## UBE2V1, Ubiquitin-conjugating enzyme E2 variant 1 in Gallus gallus [Q90879]

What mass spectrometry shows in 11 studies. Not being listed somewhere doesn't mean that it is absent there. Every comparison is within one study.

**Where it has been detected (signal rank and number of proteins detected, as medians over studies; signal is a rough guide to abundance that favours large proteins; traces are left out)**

brain | no. 210 of 6300 (1 study)
midbrain | no. 270 of 5800 (1 study)
chondrogenic micromass culture | no. 320 of 5900 (1 study)
DT40 cells | no. 490 of 5100 (2 studies, 370 to 620)
DF-1 cells (Gallus gallus with Infectious bursal disease virus) | no. 510 of 2900 (1 study)
liver | no. 800 of 3300 (2 studies, 580 to 1000)
egg tooth | no. 540 of 1400 (1 study)
DF-1 cells | no. 860 of 2800 (1 study)
upper beak epithelium | no. 630 of 1500 (1 study)
embryonic fibroblasts | no. 1000 of 2300 (1 study)
bursa of Fabricius (Gallus gallus with Reticuloendotheliosis virus) | no. 2100 of 5600 (1 study)

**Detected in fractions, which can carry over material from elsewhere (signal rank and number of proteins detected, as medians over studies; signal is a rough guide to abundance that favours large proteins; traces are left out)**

DT40 cells, chromatin | no. 1200 of 5700 (1 study)

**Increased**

day 15 vs day 1 of chondrogenic culture [chondrogenic micromass cultures from chicken embryonic limb bud chondroprogenitor cells]: 1.5x (n=3)